Title: TRIR – Telomerase RNA component interacting RNase in Sus scrofa

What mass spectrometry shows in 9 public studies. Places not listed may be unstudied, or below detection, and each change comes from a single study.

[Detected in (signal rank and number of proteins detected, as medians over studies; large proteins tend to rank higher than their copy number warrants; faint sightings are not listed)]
pancreatic ductal organoids — #2400 of 8300 (1 study)
liver — #2100 of 5600 (1 study)
endometrium — #2300 of 5100 (1 study)
stomach pylorus — #1900 of 3000 (1 study)
pancreas — #3000 of 6500 (2 studies, 2900 to 3200)
right ventricle — #3000 of 5000 (1 study)
left ventricle — #3000 of 5000 (1 study)
right atrium — #3200 of 5200 (1 study)
left atrium — #3200 of 5200 (1 study)
longissimus dorsi muscle — #3200 of 5100 (1 study)
anterior pituitary cells — #4200 of 6400 (1 study)